# Plasmodium falciparum PF3D7_1434700 – Mitochondrial import inner membrane translocase subunit TIM17, putative

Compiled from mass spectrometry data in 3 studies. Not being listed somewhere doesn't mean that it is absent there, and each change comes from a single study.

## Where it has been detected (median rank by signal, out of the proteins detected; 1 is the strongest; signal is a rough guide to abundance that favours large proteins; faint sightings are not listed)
gametocytes: no. 1200 of 4300 (1 study)
cultured cells: no. 1400 of 3800 (2 studies)
asexual blood stage (Plasmodium falciparum with Homo sapiens): no. 3300 of 5900 (1 study)